**Rps6ka4 (Ribosomal protein S6 kinase alpha-4) in Mus musculus [Q9Z2B9]**

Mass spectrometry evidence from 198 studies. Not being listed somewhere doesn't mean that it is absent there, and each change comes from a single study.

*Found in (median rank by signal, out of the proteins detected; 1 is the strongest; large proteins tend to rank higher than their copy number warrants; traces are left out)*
• frontal cortex  rank 750 of 4200 (1 study)
• monocytic MDSCs  rank 550 of 1900 (1 study)
• ML-1 cells  rank 1200 of 7000 (1 study)
• T cells  rank 1500 of 5700 (2 studies, 540 to 2400)
• circle of Willis  rank 1300 of 4000 (1 study)
• lung adenocarcinoma cells  rank 1600 of 5500 (1 study)
• glomerular endothelial cells  rank 1400 of 4000 (1 study)
• AML12 cells  rank 1700 of 5600 (2 studies, 1200 to 2200)
• microglia  rank 1800 of 6300 (7 studies, 1500 to 4100)
• liver endothelial cells  rank 1500 of 4100 (1 study)
• naive CD4+ T cells  rank 1500 of 4200 (2 studies, 1400 to 1700)
• CLU177 cells  rank 1600 of 4100 (1 study)
• kidney glomerulus  rank 2300 of 8800 (1 study)
• bEnd.3 cells  rank 1900 of 5300 (2 studies, 1800 to 1900)
• alveolar macrophages  rank 1700 of 4000 (1 study)
• forebrain  rank 2300 of 7600 (1 study)
• spinal cord macrophages  rank 2500 of 8400 (1 study)
• NIH-3T3 cells  rank 1900 of 4900 (7 studies, 1200 to 3700)
• glomeruli  rank 2700 of 9700 (1 study)
• peritoneal macrophages  rank 2300 of 6800 (1 study)
• MH22a cells  rank 2300 of 6300 (1 study)
• bone marrow inflammatory monocytes  rank 2400 of 6700 (1 study)
• thoracic aorta  rank 2600 of 7900 (1 study)
• marginal zone B cells  rank 2100 of 4900 (1 study)
• splenic marginal zone B cells  rank 2100 of 4900 (1 study)
• C2C12 cells  rank 2300 of 6100 (2 studies, 1900 to 2700)
• paw skin  rank 2500 of 6900 (2 studies, 2400 to 2600)
• fibroblasts  rank 2700 of 7900 (1 study)
• spleen B cells  rank 2300 of 5900 (2 studies, 2200 to 2400)
• aorta  rank 2100 of 4600 (2 studies, 1600 to 2500)
• colon epithelial cells  rank 2600 of 6800 (3 studies, 2300 to 3600)
• liver sinusoidal endothelial cells  rank 2600 of 6500 (1 study)
• activated CD4+ T cells  rank 2200 of 4600 (2 studies, 1800 to 2600)
• embryonic fibroblasts  rank 2600 of 6500 (15 studies, middle half 2300 to 3200)
• mesangial cells  rank 1900 of 3500 (1 study)
• alveolar type 2 cells  rank 2000 of 3700 (1 study)
• Hepa 1-6 cells  rank 2900 of 7800 (1 study)
• mast cells  rank 2700 of 6600 (1 study)
• diaphragm  rank 2700 of 6100 (1 study)
• retina  rank 2700 of 6100 (5 studies, 2400 to 5300)
• subcutaneous adipose tissue  rank 3300 of 8700 (1 study)
• forebrain excitatory neurons  rank 2400 of 4700 (1 study)
• lung  rank 3100 of 7300 (8 studies, middle half 2400 to 3700)
• CD4+ T cells  rank 3000 of 7100 (5 studies, 1700 to 4400)
• striatum  rank 3200 of 7800 (3 studies, 2600 to 4100)
• Th2 cells  rank 3100 of 7200 (2 studies, 2700 to 3500)
• glomerulus  rank 2900 of 6100 (3 studies, 1800 to 3100)
• peritoneal exudate cells  rank 2500 of 4700 (1 study)
• bone marrow-derived macrophages  rank 3000 of 6300 (4 studies, 820 to 3900)
• visceral adipose tissue  rank 3500 of 8700 (1 study)
• cortical GFP-negative cells  rank 2100 of 3200 (1 study)
• natural killer cells  rank 2600 of 4600 (1 study)
• B cells  rank 3200 of 6800 (2 studies, 2700 to 3600)
• Th17 cells  rank 3000 of 6000 (1 study)
• inhibitory forebrain neurons  rank 2400 of 3800 (1 study)
• splenic red pulp macrophages  rank 3100 of 6400 (1 study)
• pericytes  rank 2800 of 5000 (1 study)
• MEF cells  rank 2800 of 5100 (1 study)
• lung fibroblasts  rank 3400 of 7100 (1 study)
• GT1-7 cells  rank 2400 of 3700 (1 study)
• lung neutrophils  rank 2500 of 3800 (1 study)
• tenocytes  rank 3200 of 6200 (1 study)
• nucleus pulposus  rank 2700 of 4300 (1 study)
• activated B cells  rank 3600 of 7800 (2 studies, 3400 to 3900)
• naive CD8+ T cells  rank 2800 of 4700 (2 studies, 2800 to 2900)
• muscle stem cells  rank 3200 of 5900 (2 studies, 2200 to 4200)
• blood basophils  rank 2600 of 3700 (1 study)
• CD8+ T cells  rank 3400 of 6700 (6 studies, 100 to 4500)
• cultured microglia  rank 3600 of 7000 (1 study)
• podocytes  rank 3700 of 7400 (1 study)
• peritoneal mast cells  rank 2900 of 4700 (1 study)
• MutuDC cells  rank 3400 of 6400 (1 study)
• spleen  rank 3800 of 7800 (8 studies, middle half 3100 to 4000)
• pancreas  rank 3900 of 7900 (1 study)
• Ba/F3 cells  rank 3200 of 5300 (2 studies, 2700 to 3600)
• primary myoblasts  rank 3400 of 6000 (1 study)
• brain endothelial cells  rank 3200 of 5500 (3 studies, 1500 to 3300)
• B16-F10 cells  rank 3800 of 7400 (1 study)
• pancreatic cancer organoids  rank 3100 of 5100 (1 study)
• colon  rank 4100 of 8800 (3 studies, 4000 to 4300)
• bone marrow monocytes  rank 2900 of 4100 (1 study)
• colon (Mus musculus with Citrobacter rodentium)  rank 3100 of 4700 (1 study)
• small cell lung cancer cells  rank 3400 of 5700 (1 study)
• ileum  rank 3600 of 6100 (1 study)
• stomach  rank 4100 of 8000 (2 studies, 4000 to 4200)
• brown adipose tissue  rank 4100 of 7900 (1 study)
• pancreatic islets  rank 4200 of 8400 (3 studies, 3700 to 5500)
• AML cells  rank 3500 of 5600 (1 study)
• cytotoxic T cells  rank 3900 of 6800 (2 studies)
• immortalized macrophages  rank 3400 of 4900 (1 study)
• skeletal muscle  rank 4200 of 7500 (2 studies, 3700 to 4700)
• forearm bone  rank 3900 of 6400 (1 study)
• proximal colon  rank 3800 of 5900 (1 study)
• pancreatic cancer cells  rank 4100 of 7100 (1 study)
• distal colon  rank 3800 of 6000 (1 study)
• iKras PDAC cells  rank 3500 of 5100 (1 study)
• γδT17 cells  rank 3900 of 6100 (1 study)
• LM3 cells  rank 3800 of 5800 (1 study)
• preosteoclasts  rank 3700 of 5600 (1 study)
• LLC cells  rank 3700 of 5500 (1 study)
• kidney tubules  rank 3800 of 5600 (1 study)
• hippocampus  rank 4300 of 7300 (3 studies, 4100 to 5300)
• neural retina  rank 4000 of 6200 (2 studies, 3700 to 4400)
• brain  rank 4300 of 7200 (6 studies, 2100 to 4900)
• kidney  rank 4500 of 7800 (4 studies, 2800 to 5200)
• hepatoma cells  rank 4700 of 8600 (1 study)
• RAW264.7 cells  rank 4100 of 6200 (1 study)
• heart  rank 4100 of 6500 (3 studies, 3000 to 4200)
• sciatic nerve  rank 4300 of 7100 (2 studies, 3800 to 4900)
• femur  rank 4100 of 6200 (1 study)
• prefrontal cortex  rank 4100 of 6200 (1 study)
• dorsal root ganglion  rank 4900 of 8800 (2 studies, 4800 to 4900)
• subcutaneous white adipose tissue  rank 4300 of 6900 (2 studies, 3800 to 4900)
• colon epithelium (Mus musculus with Citrobacter rodentium)  rank 4200 of 6300 (1 study)
• lymph node T cells  rank 4500 of 7000 (1 study)
• intestine  rank 4800 of 8000 (1 study)
• blood myeloid cells  rank 4200 of 6000 (1 study)
• astrocytes  rank 4400 of 6400 (2 studies, 3800 to 5000)
• BV-2 cells  rank 5000 of 8100 (1 study)
• gonadal white adipocytes  rank 4900 of 7600 (1 study)
• testis  rank 5500 of 9600 (2 studies, 5400 to 5600)
• cerebral cortex  rank 4900 of 7200 (3 studies, 4000 to 5000)
• liver  rank 5100 of 7500 (4 studies, 4500 to 5400)
• thymus  rank 5500 of 8000 (1 study)
• IMG microglial cells  rank 5700 of 8300 (1 study)

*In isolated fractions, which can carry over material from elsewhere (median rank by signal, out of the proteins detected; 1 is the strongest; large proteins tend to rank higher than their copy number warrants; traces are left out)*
• bone marrow, cytoplasm  rank 2100 of 7300 (1 study)

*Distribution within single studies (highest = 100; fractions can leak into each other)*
• glomerular endothelial cells 100, mesangial cells 46, podocytes 15
• microglia 100, cultured microglia 16, BV-2 cells 6
• paw skin 100, dorsal root ganglion 35, sciatic nerve 30, dorsal spinal cord 24

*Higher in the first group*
• brain of C57BL/6J mice; 4 weeks vs 1 week of age: 1.5x (n=9)
• C2C12 mouse myotubes; sorafenib vs DMSO: 2x (n=3)
• neutrophils differentiated from mouse Hoxb8 cells for 4 days vs mouse Hoxb8 cell-derived progenitors, before differentiation; day 4 neutrophils vs day 0 progenitors, control cells: 2x (n=3)
• immortalized bone-marrow-derived macrophages from mice; Pam3CSK4 (100 ng/mL, 6 h) vs untreated: 1.7x (n=3)
• immortalized bone-marrow-derived macrophages from mice; extracellular lipid IVa vs extracellular Kdo2-lipid A (1 ng/mL, 24 h): 1.5x (n=3)
• immortalized mouse macrophages (wild type); LPS (24 h) vs untreated: 2x (n=3)
• immortalized mouse macrophages with CRISPR MARCKS knockout; LPS (6 h) vs untreated, in MARCKS knockout cells: 1.8x (n=3)
• immortalized mouse macrophages with CRISPR MARCKS knockout; LPS (24 h) vs untreated, in MARCKS knockout cells: 2.2x (n=3)
• cultured NG2-positive pericytes from mouse skin; siRNA knockdown vs negative control siRNA: 2.3x (n=3)

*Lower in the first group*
• primary B cells from mouse lymph nodes, activated in culture; LPS + IL-4 stimulation vs naive: 2.8x (n=3)
• primary B cells from mouse lymph nodes; activated vs naive: 2.1x (n=3)
• CD19+ B cells sorted from lymph nodes of adult C57BL/6 mice; LPS and IL-4 (24 h) vs naive: 2.7x (n=3)
• B cells purified from lymph nodes of adult C57BL/6 mice; anti-CD40 (40 h) vs naive: 2x (n=3)
• B cells purified from lymph nodes of adult C57BL/6 mice; anti-CD40 + IL-4 (40 h) vs naive: 3x (n=3)
• B cells purified from lymph nodes of adult C57BL/6 mice; anti-IgM (40 h) vs naive: 4.1x (n=3)
• B cells purified from lymph nodes of adult C57BL/6 mice; anti-IgM + anti-CD40 (40 h) vs naive: 4.9x (n=3); this study has 2 more such comparisons
• primary CD4+ T cells from mice transduced with an empty vector; CD3/CD28 activation for 24 h vs non-stimulated, empty vector: 1.6x (n=4)
• primary CD4+ T cells from mice transduced with an empty vector; CD3/CD28 activation for 48 h vs non-stimulated, empty vector: 1.6x (n=4)
• CD8 T cells from spleen of mice; Ant2 knockout vs wild type: quantified only in Wild type (n=5)
• CD8+ T cells from wild-type mice; CD3/CD28 stimulation for 48 h vs not stimulated, Foxk1 knockout: 2.5x (n=4)
• mouse embryonic fibroblasts and early iPSC colonies during reprogramming with Yamanaka factors; CYLD-deficient vs wild-type, day 3 of reprogramming: 1.8x (n=3)
• mouse Hepa1-6 hepatoma cells; 6-AN/Cys@ZIF-8 (24 h) vs untreated: 2x (n=4)
• liver of male C57BL/6 mice; CCl4 vs olive oil control: 1.4x (n=3)
• cultured primary mouse mast cells; IL-4 and IL-33 vs untreated: 1.5x (n=4)
• cultured primary mouse mast cells; IgE, IL-4 and IL-33 vs untreated: 1.8x (n=4)
• mouse embryonic fibroblast (MEF) cells; osmotic stress (sucrose 450 mosm/L, 24 h) vs control medium, both mock transfected: 1.7x (n=5)

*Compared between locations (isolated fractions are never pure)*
• Mus musculus; liver vs brain: 1.4x lower (n=2)
• Mus musculus; mesangial cells vs endothelial cells: 2.1x lower (n=5)
• Mus musculus; pDC vs cDC1: 2.5x higher (n=4)
• Mus musculus; podocytes vs endothelial cells: 5.8x lower (n=5)

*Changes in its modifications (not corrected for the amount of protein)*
• S343 phosphorylation (Q9Z2B9): 3T3-L1 adipocytes differentiated in culture from fibroblasts; BCNU and auranofin (2 h) vs untreated, both without insulin: 4.3x higher (n=4)
• S343 phosphorylation (Q9Z2B9): 3T3-L1 adipocytes differentiated in culture from fibroblasts; BCNU and auranofin (2 h) vs untreated, both stimulated with insulin: 2.4x higher (n=4)
• S343 phosphorylation (Q9Z2B9): 3T3-L1 adipocytes differentiated in culture from fibroblasts; insulin stimulation vs no insulin, both untreated: 2.9x higher (n=4)
• S343 phosphorylation (Q9Z2B9): mouse 3T3-L1 adipocytes differentiated in culture; insulin (100 nM, 10 min) vs no insulin, in control cells: 4.6x higher (n=6)
• S343 phosphorylation (Q9Z2B9): mouse 3T3-L1 adipocytes differentiated in culture; insulin (100 nM, 10 min) vs no insulin, in antimycin A-treated cells: 4.8x higher (n=4)
• S343 phosphorylation (Q9Z2B9): mouse 3T3-L1 adipocytes differentiated in culture; TNF vs untreated, both insulin-stimulated: 2.9x lower (n=4)
• S343 phosphorylation (Q9Z2B9): mouse Ba/F3 pro-B cells expressing JAK2; JAK2 V617F vs wild-type JAK2, both untreated: quantified only in V617F untreated (n=4)
• S343 phosphorylation (Q9Z2B9): mouse Ba/F3 pro-B cells expressing JAK2; EPO vs untreated, wild-type JAK2: quantified only in WT EPO (n=4)
• S343 phosphorylation (Q9Z2B9): mouse Ba/F3 pro-B cells expressing JAK2; ruxolitinib and EPO vs EPO alone, wild-type JAK2: 1.7x lower (n=4)
• S343 phosphorylation (Q9Z2B9): mouse Ba/F3 cells expressing FLT3-ITD with the insertion in the juxtamembrane domain; quizartinib (24 h) vs untreated: 1.8x lower (n=4)
• S343 phosphorylation (Q9Z2B9): ULK1/ULK2 double knockout mouse embryonic fibroblasts; HBSS starvation (1 h) vs fed DMEM, in ULK1-re-expressing cells: 1.8x lower (n=5)
• S343 and/or S347 phosphorylation (Q9Z2B9): quiescent primary lung fibroblasts from mice, grown to confluence in culture; 32 °C vs 37 °C, both in 350 mOsm/l medium: 1.6x lower (n=2)
• S347 phosphorylation (Q9Z2B9): 3T3-L1 adipocytes differentiated in culture from fibroblasts; BCNU and auranofin (2 h) vs untreated, both without insulin: 4.2x higher (n=4)
• S347 phosphorylation (Q9Z2B9): 3T3-L1 adipocytes differentiated in culture from fibroblasts; BCNU and auranofin (2 h) vs untreated, both stimulated with insulin: 2.4x higher (n=4)
• S347 phosphorylation (Q9Z2B9): 3T3-L1 adipocytes differentiated in culture from fibroblasts; insulin stimulation vs no insulin, both untreated: 2.8x higher (n=4)
• S347 phosphorylation (Q9Z2B9): mouse 3T3-L1 adipocytes differentiated in culture; chronic insulin vs untreated, both insulin-stimulated: 8.5x lower (n=4)
• S347 phosphorylation (Q9Z2B9): mouse Ba/F3 pro-B cells expressing JAK2; JAK2 V617F vs wild-type JAK2, both untreated: 27x higher (n=4)
• S347 phosphorylation (Q9Z2B9): mouse Ba/F3 pro-B cells expressing JAK2; EPO vs untreated, wild-type JAK2: 21x higher (n=4)
• S347 phosphorylation (Q9Z2B9): mouse Ba/F3 pro-B cells expressing JAK2; ruxolitinib and EPO vs EPO alone, wild-type JAK2: 1.8x lower (n=4)
• S347 phosphorylation (Q9Z2B9): mouse Ba/F3 cells expressing FLT3-ITD with the insertion in the juxtamembrane domain; quizartinib (24 h) vs untreated: 1.9x lower (n=4)
• S347 phosphorylation (Q9Z2B9): ULK1/ULK2 double knockout mouse embryonic fibroblasts; HBSS starvation (1 h) vs fed DMEM, in ULK1-re-expressing cells: 1.8x lower (n=5)
• S347 phosphorylation (UID127290): mouse IB10 embryonic stem cells; 0.1 Gy X-rays vs unirradiated, 24 h after irradiation: 1.9x higher (n=6)
• S681 phosphorylation (Q9Z2B9): mouse Ba/F3 pro-B cells expressing JAK2; EPO vs untreated, wild-type JAK2: 1.8x higher (n=4)
• S682 phosphorylation (Q9Z2B9): mouse 3T3-L1 adipocytes differentiated in culture; insulin (100 nM, 10 min) vs no insulin, in control cells: 2.3x higher (n=6)
• S682 phosphorylation (Q9Z2B9): mouse 3T3-L1 adipocytes differentiated in culture; chronic insulin vs untreated, both insulin-stimulated: 3.7x lower (n=4)
• S682 and/or T687 phosphorylation (Q9Z2B9): mouse Ba/F3 pro-B cells expressing JAK2; ruxolitinib and EPO vs EPO alone, wild-type JAK2: 2.7x lower (n=4)
• S682 and/or T687 phosphorylation (Q9Z2B9): mouse Ba/F3 pro-B cells expressing JAK2 V617F; Ybx1 shRNA knockdown vs non-targeting shRNA: 1.6x lower (n=4)
• S694 phosphorylation (Q9Z2B9): mouse Ba/F3 pro-B cells expressing JAK2; ruxolitinib and EPO vs EPO alone, wild-type JAK2: 3x lower (n=4)
• S721 phosphorylation (Q9Z2B9): 3T3-L1 adipocytes differentiated in culture from fibroblasts; BCNU and auranofin (2 h) vs untreated, both stimulated with insulin: 2.7x higher (n=4)
• S721 phosphorylation (Q9Z2B9): mouse Ba/F3 pro-B cells expressing JAK2; ruxolitinib and EPO vs EPO alone, wild-type JAK2: 1.8x lower (n=4)
• S745 phosphorylation (Q9Z2B9): mouse NIH3T3 cell clones stably expressing human Erk1; day 3 vs day 1 after plating, Erk1 R84H: 7x lower (n=3)
• S771 phosphorylation (Q9Z2B9): mouse 3T3-L1 adipocytes differentiated in culture; insulin (100 nM, 10 min) vs no insulin, in control cells: 4.6x higher (n=6)
• S771 phosphorylation (Q9Z2B9): mouse 3T3-L1 adipocytes differentiated in culture; insulin (100 nM, 10 min) vs no insulin, in dexamethasone-treated cells: 5.3x higher (n=4)
• S771 phosphorylation (Q9Z2B9): mouse 3T3-L1 adipocytes differentiated in culture; insulin (100 nM, 10 min) vs no insulin, in TNF-treated cells: 4.8x higher (n=4)
• S771 phosphorylation (Q9Z2B9): mouse 3T3-L1 adipocytes differentiated in culture; insulin (100 nM, 10 min) vs no insulin, in MPQ-treated cells: 4.2x higher (n=4); this study has 3 more such comparisons
• S771 phosphorylation (Q9Z2B9): mouse Ba/F3 pro-B cells expressing JAK2; JAK2 V617F vs wild-type JAK2, both untreated: quantified only in WT untreated (n=4)
• S773 phosphorylation (Q9Z2B9): quiescent primary lung fibroblasts from mice, grown to confluence in culture; 450 mOsm/l medium vs 350 mOsm/l control, both at 37 °C: 1.6x lower (n=2)
• T687 phosphorylation (Q9Z2B9): 3T3-L1 adipocytes differentiated in culture from fibroblasts; BCNU and auranofin (2 h) vs untreated, both without insulin: 4.2x higher (n=4)
• T687 phosphorylation (Q9Z2B9): 3T3-L1 adipocytes differentiated in culture from fibroblasts; BCNU and auranofin (2 h) vs untreated, both stimulated with insulin: 4x higher (n=4)
• T687 phosphorylation (Q9Z2B9): mouse 3T3-L1 adipocytes differentiated in culture; insulin (100 nM, 10 min) vs no insulin, in control cells: 2.2x higher (n=6)
• T687 phosphorylation (Q9Z2B9): mouse 3T3-L1 adipocytes differentiated in culture; chronic insulin vs untreated, both insulin-stimulated: 3.9x lower (n=4)
• T687 phosphorylation (Q9Z2B9): mouse 3T3-L1 adipocytes differentiated in culture; TNF vs untreated, both insulin-stimulated: 1.7x lower (n=4)
• T687 phosphorylation (Q9Z2B9): ULK1/ULK2 double knockout mouse embryonic fibroblasts; HBSS starvation (1 h) vs fed DMEM, in ULK1-re-expressing cells: 3x lower (n=5)